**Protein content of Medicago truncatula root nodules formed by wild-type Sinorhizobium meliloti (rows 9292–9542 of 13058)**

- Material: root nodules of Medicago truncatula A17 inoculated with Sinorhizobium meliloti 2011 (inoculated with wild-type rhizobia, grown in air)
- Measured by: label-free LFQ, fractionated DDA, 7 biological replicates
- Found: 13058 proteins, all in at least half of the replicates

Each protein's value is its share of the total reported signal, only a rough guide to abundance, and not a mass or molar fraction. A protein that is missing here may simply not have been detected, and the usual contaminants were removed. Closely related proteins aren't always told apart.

9292. ID:35968771 – hypothetical protein from Sinorhizobium meliloti — 8.6 ppm
9293. ID:35965263 – putative transmembrane protein from Sinorhizobium meliloti — 8.6 ppm
9294. 25484571 – Putative chromatin regulator PHD family from Medicago truncatula — 8.6 ppm
9295. MTR_4g083690 – Cyclin-T1-like protein from Medicago truncatula — 8.6 ppm
9296. ID:35968191 – Putative glutamine synthetase from Sinorhizobium meliloti — 8.6 ppm
9297. MTR_2g048470 – Uncharacterized protein from Medicago truncatula — 8.6 ppm
9298. G7JLE9 – Det1 complexing ubiquitin ligase from Medicago truncatula — 8.6 ppm
9299. ID:35968639 – hypothetical protein from Sinorhizobium meliloti — 8.6 ppm
9300. 11406279 – ADP-ribosylation factor-like protein A1D from Medicago truncatula — 8.6 ppm
9301. rhaD – Short-chain dehydrogenase/reductase involved in L-rhamnose utilization from Sinorhizobium meliloti — 8.6 ppm
9302. G7JQG1 – E3 SUMO-protein ligase SIZ1 from Medicago truncatula — 8.6 ppm
9303. 25487322 – Protein DETOXIFICATION from Medicago truncatula — 8.6 ppm
9304. 11442149 – Ribulose bisphosphate carboxylase/oxygenase activase from Medicago truncatula — 8.6 ppm
9305. glcE – putative glycolate oxidase subunit from Sinorhizobium meliloti — 8.6 ppm
9306. 11430477 – LBP/BPI/CETP family, carboxy-terminal domain protein from Medicago truncatula — 8.6 ppm
9307. MTR_4g068880 – Plastid division protein PDV2, putative from Medicago truncatula — 8.6 ppm
9308. MTR_1g088630 – Glycoside hydrolase family 1 protein from Medicago truncatula — 8.6 ppm
9309. G7JYF5 – GATA transcription factor from Medicago truncatula — 8.6 ppm
9310. 25491195 – Putative shikimate O-hydroxycinnamoyltransferase from Medicago truncatula — 8.6 ppm
9311. 11423551 – AMSH-like ubiquitin thioesterase from Medicago truncatula — 8.6 ppm
9312. A0A072TLN0 – Putative sugar phosphate transporter domain-containing protein from Medicago truncatula — 8.6 ppm
9313. MTR_3g027250 – LRR and NB-ARC domain disease resistance protein from Medicago truncatula — 8.6 ppm
9314. ID:35968265 – Putative sarcosine dehydrogenase from Sinorhizobium meliloti — 8.6 ppm
9315. A0A072W036 – Transmembrane protein from Medicago truncatula — 8.6 ppm
9316. 11438607 – Casein kinase I-like protein from Medicago truncatula — 8.6 ppm
9317. G7KSX8 – Carboxy-terminal domain phosphatase-like protein, putative from Medicago truncatula — 8.6 ppm
9318. 25484254 – Putative Rho termination factor from Medicago truncatula — 8.6 ppm
9319. G8A1N0 – NAD-dependent protein deacylase from Medicago truncatula — 8.6 ppm
9320. A0A072VL83 – Putative TPM domain-containing protein from Medicago truncatula — 8.6 ppm
9321. 11444462 – DnaJ heat shock amino-terminal domain protein from Medicago truncatula — 8.5 ppm
9322. 25492296 – Fatty acyl-CoA reductase from Medicago truncatula — 8.5 ppm
9323. ID:35917152 – aldo/keto reductase from Sinorhizobium meliloti — 8.5 ppm
9324. 25493491 – Protein RER1 from Medicago truncatula — 8.5 ppm
9325. ID:35968356 – Transcription regulator MarR family from Sinorhizobium meliloti — 8.5 ppm
9326. 25493883 – DnaJ heat shock family protein, putative from Medicago truncatula — 8.5 ppm
9327. 25499511 – Putative transcription factor WD40-like family from Medicago truncatula — 8.5 ppm
9328. 11432952 – Putative monodehydroascorbate reductase (NADH) from Medicago truncatula — 8.5 ppm
9329. 11443043 – DRIM (Down-regulated in metastasis)-like protein from Medicago truncatula — 8.5 ppm
9330. 25485269 – Cysteine-rich receptor-kinase-like protein from Medicago truncatula — 8.5 ppm
9331. MTR_4g075060 – Enhancer OF AG-4-like protein, putative from Medicago truncatula — 8.5 ppm
9332. G7JLI2 – Putative Ulp1 peptidase from Medicago truncatula — 8.5 ppm
9333. 25494219 – Casein kinase I-like protein from Medicago truncatula — 8.5 ppm
9334. MTR_7g082140 – Peptidase M50B-like protein from Medicago truncatula — 8.5 ppm
9335. G7J234 – LRR and NB-ARC domain disease resistance protein from Medicago truncatula — 8.5 ppm
9336. ENOD2 – Early nodule-specific protein 2 from Medicago truncatula — 8.5 ppm
9337. B7FJ16 – Oxygen-evolving enhancer protein 2 from Medicago truncatula — 8.5 ppm
9338. ID:35965700 – Hypothetical protein from Sinorhizobium meliloti — 8.5 ppm
9339. 11410348 – GDSL-like lipase/acylhydrolase from Medicago truncatula — 8.5 ppm
9340. A0A072VBT6 – Putative non-specific protein-tyrosine kinase RLK-Pelle-LRR-V family from Medicago truncatula — 8.5 ppm
9341. A0A072V578 – Equilibrative nucleoside transporter 6 from Medicago truncatula — 8.5 ppm
9342. 11416893 – Heavy metal transport/detoxification superfamily protein from Medicago truncatula — 8.5 ppm
9343. 11406098 – Cysteine-rich RLK (Receptor-like kinase) protein from Medicago truncatula — 8.5 ppm
9344. 25483392 – OTU-like cysteine protease from Medicago truncatula — 8.5 ppm
9345. G7L937 – Putative ribosomal protein/NADH dehydrogenase from Medicago truncatula — 8.5 ppm
9346. 25500655 – Putative pyridoxal 5-phosphate synthase from Medicago truncatula — 8.5 ppm
9347. 11405999 – Plant/F10M23-360 protein from Medicago truncatula — 8.5 ppm
9348. 11428482 – Putative amino acid transporter, transmembrane domain-containing protein from Medicago truncatula — 8.5 ppm
9349. G7JTT1 – Cyclin-dependent kinase from Medicago truncatula — 8.5 ppm
9350. 11428206 – Metal tolerance-like protein from Medicago truncatula — 8.5 ppm
9351. MTR_6g083020 – Wall-associated kinase-like protein from Medicago truncatula — 8.5 ppm
9352. 11429794 – Esterase/lipase/thioesterase-like protein from Medicago truncatula — 8.5 ppm
9353. 25481915 – Embryo defective 2410 protein from Medicago truncatula — 8.5 ppm
9354. MTR_2g087830 – Uncharacterized protein from Medicago truncatula — 8.5 ppm
9355. MTR_4g027860 – MACPF domain CAD1-like protein from Medicago truncatula — 8.4 ppm
9356. 25500798 – Group 1 family glycosyltransferase from Medicago truncatula — 8.4 ppm
9357. MTR_4g027880 – MACPF domain CAD1-like protein from Medicago truncatula — 8.4 ppm
9358. MTR_5g065160 – DnaJ-class molecular chaperone from Medicago truncatula — 8.4 ppm
9359. G7I6S0 – Putative nucleotide-binding alpha-beta plait domain-containing protein from Medicago truncatula — 8.4 ppm
9360. 25490386 – Sulfotransferase from Medicago truncatula — 8.4 ppm
9361. MTR_3g085400 – NLI interacting factor-like phosphatase from Medicago truncatula — 8.4 ppm
9362. G7JE28 – MYB transcription factor from Medicago truncatula — 8.4 ppm
9363. ID:35934728 – putative sugar transferase protein from Sinorhizobium meliloti — 8.4 ppm
9364. 25500039 – Protein prenyltransferase alpha subunit repeat protein from Medicago truncatula — 8.4 ppm
9365. G7IW36 – PTI1-like tyrosine-kinase from Medicago truncatula — 8.4 ppm
9366. MTR_7g111520 – D111/G-patch domain protein from Medicago truncatula — 8.4 ppm
9367. 11441435 – Phosphoribosyltransferase from Medicago truncatula — 8.4 ppm
9368. 11435455 – Eukaryotic aspartyl protease family protein from Medicago truncatula — 8.4 ppm
9369. 25500744 – Formin-like protein from Medicago truncatula — 8.4 ppm
9370. scpB – Putative segregation and condensation protein B from Sinorhizobium meliloti — 8.4 ppm
9371. 25493464 – HXXXD-type acyl-transferase family protein from Medicago truncatula — 8.4 ppm
9372. G7KLA3 – ERD (Early-responsive to dehydration stress) family protein from Medicago truncatula — 8.4 ppm
9373. I3SWK2 – 1,2-dihydroxy-3-keto-5-methylthiopentene dioxygenase from Medicago truncatula — 8.4 ppm
9374. ID:35967601 – Hypothetical protein from Sinorhizobium meliloti — 8.4 ppm
9375. ID:35973077 – putative transmembrane protein from Sinorhizobium meliloti — 8.4 ppm
9376. ID:35966230 – putative transmembrane protein from Sinorhizobium meliloti — 8.4 ppm
9377. 25498157 – Phosphoglycerate mutase family protein from Medicago truncatula — 8.4 ppm
9378. A0A072TYL7 – Mediator of RNA polymerase II transcription subunit 21 from Medicago truncatula — 8.4 ppm
9379. 11440708 – Glycosyltransferase family 92 protein from Medicago truncatula — 8.4 ppm
9380. 11413876 – Complex 1 protein, LYR family protein from Medicago truncatula — 8.4 ppm
9381. 25500750 – rRNA processing/ribosome biogenesis protein from Medicago truncatula — 8.4 ppm
9382. 25493322 – Plant/F1M20-13 protein from Medicago truncatula — 8.4 ppm
9383. 25501782 – Putative transcription factor C2H2 family from Medicago truncatula — 8.4 ppm
9384. MTR_4g083460 – Peroxisome biogenesis factor 1 from Medicago truncatula — 8.4 ppm
9385. MTR_8g099455 – Pleckstrin-like (PH) domain protein from Medicago truncatula — 8.4 ppm
9386. 11443686 – Calmodulin-binding receptor-like cytoplasmic kinase from Medicago truncatula — 8.4 ppm
9387. G7LHK1 – Sulfotransferase from Medicago truncatula — 8.4 ppm
9388. 11414882 – PPR containing plant protein from Medicago truncatula — 8.4 ppm
9389. 11407739 – Putative K domain-containing protein from Medicago truncatula — 8.4 ppm
9390. degP4 – DegP4 protease like protein from Sinorhizobium meliloti — 8.4 ppm
9391. 11425100 – Anthocyanin 5-aromatic acyltransferase from Medicago truncatula — 8.4 ppm
9392. 11429689 – FRIGIDA-like protein from Medicago truncatula — 8.4 ppm
9393. ID:35965426 – ABC transporter,permease from Sinorhizobium meliloti — 8.3 ppm
9394. ID:35966416 – Putative enoyl-CoA hydratase from Sinorhizobium meliloti — 8.3 ppm
9395. 11435200 – ABA response element-binding factor from Medicago truncatula — 8.3 ppm
9396. 25499914 – Receptor-like kinase S.2 from Medicago truncatula — 8.3 ppm
9397. MTR_1g105840 – Cysteine-rich receptor-kinase-like protein from Medicago truncatula — 8.3 ppm
9398. kup1 – putative KUP system potassium uptake transmembrane protein from Sinorhizobium meliloti — 8.3 ppm
9399. MTR_5g049240 – LAG1 longevity assurance-like protein from Medicago truncatula — 8.3 ppm
9400. A0A072UYT5 – Ribulose bisphosphate carboxylase/oxygenase activase from Medicago truncatula — 8.3 ppm
9401. ID:35935549 – Putative ABC transporter periplasmic dipeptide-binding protein from Sinorhizobium meliloti — 8.3 ppm
9402. 25486301 – Peroxidase from Medicago truncatula — 8.3 ppm
9403. 11442268 – Putative transcription factor TIFY family from Medicago truncatula — 8.3 ppm
9404. ID:35966319 – putative transmembrane protein from Sinorhizobium meliloti — 8.3 ppm
9405. 11415881 – Nitrate reductase from Medicago truncatula — 8.3 ppm
9406. G7JBL5 – Small GTPase family RAB protein from Medicago truncatula — 8.3 ppm
9407. ID:35968456 – hypothetical protein from Sinorhizobium meliloti — 8.3 ppm
9408. MTR_1g088410 – Gamma-tubulin complex component from Medicago truncatula — 8.3 ppm
9409. 25483614 – Pectinesterase from Medicago truncatula — 8.3 ppm
9410. ycf2 – Protein Ycf2 from Medicago truncatula — 8.3 ppm
9411. 25500706 – GDP-Man:Man(3)GlcNAc(2)-PP-Dol alpha-1,2-mannosyltransferase from Medicago truncatula — 8.3 ppm
9412. 25502076 – DNA repair helicase XPB1 from Medicago truncatula — 8.3 ppm
9413. 25493835 – Putative ribonuclease H-like domain-containing protein from Medicago truncatula — 8.3 ppm
9414. G7K6Q5 – ATP-dependent RNA helicase eIF4A-like protein, putative from Medicago truncatula — 8.3 ppm
9415. ID:35968042 – Putative exodeoxyribonuclease V from Sinorhizobium meliloti — 8.3 ppm
9416. 11415643 – Ubiquinone biosynthesis protein coq-8, putative from Medicago truncatula — 8.3 ppm
9417. 11409009 – 2OG-Fe(II) oxygenase family oxidoreductase from Medicago truncatula — 8.3 ppm
9418. MTR_8g446850 – UDP-glcnac-adolichol phosphate glcnac-1-P-transferase from Medicago truncatula — 8.3 ppm
9419. MTR_4g114140 – Core-2/I-branching enzyme from Medicago truncatula — 8.3 ppm
9420. 11428131 – Acidic endochitinase from Medicago truncatula — 8.3 ppm
9421. A0A072VD58 – CCT motif protein from Medicago truncatula — 8.3 ppm
9422. 25493477 – Chromosome-associated kinesin KIF4A-like protein from Medicago truncatula — 8.3 ppm
9423. hutU – Putative urocanate hydratase (urocanase) from Sinorhizobium meliloti — 8.3 ppm
9424. A0A072VLR3 – Cryptochrome 2B apoprotein from Medicago truncatula — 8.3 ppm
9425. 11422845 – 2OG-Fe(II) oxygenase family protein from Medicago truncatula — 8.2 ppm
9426. 11439200 – Photosystem II stability/assembly factor HCF136 from Medicago truncatula — 8.2 ppm
9427. 11410912 – Calmodulin-binding receptor-like cytoplasmic kinase from Medicago truncatula — 8.2 ppm
9428. 11409443 – Group 1 family glycosyltransferase from Medicago truncatula — 8.2 ppm
9429. A0A072VPV4 – Homeobox KN domain protein from Medicago truncatula — 8.2 ppm
9430. G7IG53 – Heavy metal ATPase transporter from Medicago truncatula — 8.2 ppm
9431. afr – 1,5-anhydro-D-fructose reductase from Sinorhizobium meliloti — 8.2 ppm
9432. 11420568 – N-acetyl-glutamate synthase from Medicago truncatula — 8.2 ppm
9433. pfs – Putative MTA/SAH nucleosidase P46 from Sinorhizobium meliloti — 8.2 ppm
9434. ID:35969185 – Hypothetical protein signal peptide from Sinorhizobium meliloti — 8.2 ppm
9435. pdxA1 – putative pyridoxal phosphate biosynthetic protein from Sinorhizobium meliloti — 8.2 ppm
9436. 11410962 – Glycoside hydrolase family 18 protein from Medicago truncatula — 8.2 ppm
9437. 11406049 – Fatty acyl-CoA reductase from Medicago truncatula — 8.2 ppm
9438. 11428684 – PfkB family carbohydrate kinase from Medicago truncatula — 8.2 ppm
9439. MTR_6g075280 – Pentatricopeptide (PPR) repeat protein from Medicago truncatula — 8.2 ppm
9440. A0A072TIL9 – Methyltransferase from Medicago truncatula — 8.2 ppm
9441. A0A072UXF8 – Putative Zinc finger, RanBP2-type, nucleotide-binding alpha-beta plait domain-containing protein from Medicago truncatula — 8.2 ppm
9442. 11432459 – ATP synthase, F0 subunit B from Medicago truncatula — 8.2 ppm
9443. dmsA – Putative anaerobic dimethyl sulfoxide reductase chain A from Sinorhizobium meliloti — 8.2 ppm
9444. 11425962 – Dihydroflavonol 4-reductase-like protein from Medicago truncatula — 8.2 ppm
9445. 25500369 – Mediator of RNA polymerase II transcription subunit 6 from Medicago truncatula — 8.2 ppm
9446. 25495171 – Protein farnesyltransferase subunit beta from Medicago truncatula — 8.2 ppm
9447. 11418967 – LRR receptor-like kinase from Medicago truncatula — 8.2 ppm
9448. 11421239 – Metallo-hydrolase/oxidoreductase superfamily protein from Medicago truncatula — 8.2 ppm
9449. MTR_1g069320 – PfkB family carbohydrate kinase from Medicago truncatula — 8.2 ppm
9450. 11435272 – Iron-sulfur cluster assembly protein IscA from Medicago truncatula — 8.2 ppm
9451. A0A072V5C2 – Elongation factor Tu GTP-binding domain protein from Medicago truncatula — 8.2 ppm
9452. MTR_0140s0050 – DUF3223 family protein from Medicago truncatula — 8.2 ppm
9453. G7JYY1 – Amine oxidase from Medicago truncatula — 8.2 ppm
9454. 11431873 – Lung seven transmembrane receptor family protein from Medicago truncatula — 8.2 ppm
9455. 11426114 – Exocyst subunit Exo70 family protein from Medicago truncatula — 8.2 ppm
9456. 11410060 – Alkaline/neutral invertase from Medicago truncatula — 8.2 ppm
9457. G7JE82 – Nucleosome assembly protein from Medicago truncatula — 8.2 ppm
9458. 25490762 – Maternal effect embryo arrest protein, putative from Medicago truncatula — 8.2 ppm
9459. 11411515 – DUF150 family protein from Medicago truncatula — 8.2 ppm
9460. 11433776 – Putative transcription factor WRKY family from Medicago truncatula — 8.2 ppm
9461. 25493041 – Nudix hydrolase-like protein from Medicago truncatula — 8.2 ppm
9462. 25492675 – Lipid-binding protein from Medicago truncatula — 8.2 ppm
9463. 11420003 – Evolutionarily carboxy-terminal region protein from Medicago truncatula — 8.2 ppm
9464. G7J9H2 – Cystatin domain-containing protein from Medicago truncatula — 8.2 ppm
9465. G7K3Y4 – Eukaryotic aspartyl protease family protein from Medicago truncatula — 8.2 ppm
9466. ID:35937015 – Putative amino acid uptake ABC transporter periplasmic solute-binding protein precursor from Sinorhizobium meliloti — 8.1 ppm
9467. 11417431 – NDX1 homeobox protein from Medicago truncatula — 8.1 ppm
9468. 25484718 – Hepatocellular carcinoma-associated antigen 59 from Medicago truncatula — 8.1 ppm
9469. 25492274 – Mitochondrial inner membrane protease ATP23 from Medicago truncatula — 8.1 ppm
9470. sitD – Manganese ABC transporter permease from Sinorhizobium meliloti — 8.1 ppm
9471. ID:35966937 – hypothetical protein from Sinorhizobium meliloti — 8.1 ppm
9472. ID:35937604 – Putative methyltransferase,S-Adenosyl-L-methionine (SAM)-MTase from Sinorhizobium meliloti — 8.1 ppm
9473. ID:35968792 – Putative aminotransferase from Sinorhizobium meliloti — 8.1 ppm
9474. CHP – Coiled-coil-helix-coiled-coil-helix domain containing protein from Medicago truncatula — 8.1 ppm
9475. ID:35934526 – hypothetical protein from Sinorhizobium meliloti — 8.1 ppm
9476. 25479998 – CDGSH iron-sulfur domain protein from Medicago truncatula — 8.1 ppm
9477. 11435530 – Putative PWWP domain-containing protein from Medicago truncatula — 8.1 ppm
9478. MTR_2g083420 – UDP-glucosyltransferase family protein from Medicago truncatula — 8.1 ppm
9479. A0A072V249 – TRAF-type zinc finger protein from Medicago truncatula — 8.1 ppm
9480. MTR_6g021915 – Glycerol-3-phosphate dehydrogenase from Medicago truncatula — 8.1 ppm
9481. 11432455 – Anaphase-promoting complex subunit 5 from Medicago truncatula — 8.1 ppm
9482. 11421246 – Import inner membrane translocase subunit TIM22 from Medicago truncatula — 8.1 ppm
9483. A0A072TVF1 – p-loop nucleoside triphosphate hydrolase superfamily protein from Medicago truncatula — 8.1 ppm
9484. 25486699 – Transmembrane protein, putative from Medicago truncatula — 8.1 ppm
9485. 25502060 – BTB/POZ domain plant protein from Medicago truncatula — 8.1 ppm
9486. 11405975 – Putative transcription factor MYC/MYB from Medicago truncatula — 8.1 ppm
9487. 11440324 – Polygalacturonase inhibiting protein, putative from Medicago truncatula — 8.1 ppm
9488. ID:35935825 – hypothetical protein from Sinorhizobium meliloti — 8.1 ppm
9489. A0A072U7V7 – Short-chain dehydrogenase/reductase from Medicago truncatula — 8.1 ppm
9490. ddhA – Putative glucose-1-phosphate cytidylyltransferase from Sinorhizobium meliloti — 8.1 ppm
9491. A0A072VKJ8 – Uncharacterized protein from Medicago truncatula — 8.1 ppm
9492. ID:35936655 – putative dioxygenase from Sinorhizobium meliloti — 8.1 ppm
9493. 11408462 – Putative tRNA (Guanosine(18)-2-O)-methyltransferase from Medicago truncatula — 8.1 ppm
9494. ID:35966224 – Short-chain dehydrogenase/reductase involved in proline utilization from Sinorhizobium meliloti — 8.1 ppm
9495. ID:35965459 – Putative taurine,valine,isoleucine and leucine ABC transporter,permease component from Sinorhizobium meliloti — 8.1 ppm
9496. 11421313 – Anaphase-promoting complex subunit 4 from Medicago truncatula — 8.1 ppm
9497. MTR_1g014190 – Protein phosphatase 2C-like protein from Medicago truncatula — 8.1 ppm
9498. MTR_1g088190 – Endoglucanase from Medicago truncatula — 8.1 ppm
9499. xdhA1 – putative xanthine dehydrogenase from Sinorhizobium meliloti — 8.1 ppm
9500. G7IZJ6 – Carboxypeptidase from Medicago truncatula — 8.1 ppm
9501. MTR_1g035260 – Putative S-adenosyl-L-methionine-dependent methyltransferase from Medicago truncatula — 8.1 ppm
9502. ID:35938114 – HAD-superfamily hydrolase from Sinorhizobium meliloti — 8.1 ppm
9503. 11427456 – Complex 1 protein, LYR family protein from Medicago truncatula — 8.1 ppm
9504. ID:35934792 – Putative glycolic acid ABC transporter,periplasmic solute-binding protein from Sinorhizobium meliloti — 8.1 ppm
9505. genX – Putative lysyl-tRNA synthetase from Sinorhizobium meliloti — 8.1 ppm
9506. A0A072V5M6 – 2OG-Fe(II) oxygenase family oxidoreductase from Medicago truncatula — 8.1 ppm
9507. mexF2 – putative multidrug-efflux system transmembrane protein from Sinorhizobium meliloti — 8.1 ppm
9508. 11409324 – Transmembrane protein, putative from Medicago truncatula — 8 ppm
9509. 11426801 – Serine/threonine-protein phosphatase from Medicago truncatula — 8 ppm
9510. 11436582 – Endoribonuclease dicer-like protein from Medicago truncatula — 8 ppm
9511. A0A072VQE0 – Uncharacterized protein from Medicago truncatula — 8 ppm
9512. 25502483 – Cationic amino acid transporter from Medicago truncatula — 8 ppm
9513. G7LIX1 – Isoamylase-type starch debranching enzyme from Medicago truncatula — 8 ppm
9514. 25495617 – Alpha-1,3-glucosyltransferase from Medicago truncatula — 8 ppm
9515. A0A072VDX5 – Magnesium transporter from Medicago truncatula — 8 ppm
9516. A0A072UZH3 – LRR receptor-like kinase from Medicago truncatula — 8 ppm
9517. 11437516 – Phospholipase D from Medicago truncatula — 8 ppm
9518. 11410692 – NDR1-like protein from Medicago truncatula — 8 ppm
9519. 11439975 – LRR receptor-like kinase family protein from Medicago truncatula — 8 ppm
9520. 25487257 – Putative tRNA dimethylallyltransferase from Medicago truncatula — 8 ppm
9521. 11420805 – FZO-like protein from Medicago truncatula — 8 ppm
9522. 11406382 – Callose synthase-like protein from Medicago truncatula — 8 ppm
9523. MTR_6g035315 – Transcription factor from Medicago truncatula — 8 ppm
9524. ID:35968219 – Putative polyol ABC transporter,ATP-binding component from Sinorhizobium meliloti — 8 ppm
9525. 25491237 – Putative K domain-containing protein from Medicago truncatula — 8 ppm
9526. 11415812 – CBS domain CBSX5-like protein from Medicago truncatula — 8 ppm
9527. ID:35937302 – hypothetical protein from Sinorhizobium meliloti — 8 ppm
9528. ID:35968094 – Putative multidrug resistance protein from Sinorhizobium meliloti — 8 ppm
9529. 11434610 – Phloem protein 2-B11 from Medicago truncatula — 8 ppm
9530. G7JDD5 – RNA 2-phosphotransferase, Tpt1/KptA family protein from Medicago truncatula — 8 ppm
9531. 11410161 – Germin-like protein from Medicago truncatula — 8 ppm
9532. G7KXG1 – Cytochrome oxidase complex assembly protein from Medicago truncatula — 8 ppm
9533. 11414813 – Chromatin remodeling complex subunit from Medicago truncatula — 8 ppm
9534. A0A072TVU9 – Histidine kinase-, DNA gyrase B, putative from Medicago truncatula — 8 ppm
9535. pccB – Putative propionyl-CoA carboxylase beta chain from Sinorhizobium meliloti — 8 ppm
9536. ID:35965558 – Hypothetical protein from Sinorhizobium meliloti — 8 ppm
9537. MTR_4g125360 – OBP3-responsive protein from Medicago truncatula — 8 ppm
9538. ID:35967101 – putative transmembrane protein from Sinorhizobium meliloti — 8 ppm
9539. B7FMY1 – Transcription factor TFIID protein from Medicago truncatula — 8 ppm
9540. G7LCS2 – Cytochrome P450 family protein from Medicago truncatula — 8 ppm
9541. B7FLS1 – Putative SNARE associated golgi family protein from Medicago truncatula — 8 ppm
9542. 25487201 – Integral membrane family protein from Medicago truncatula — 8 ppm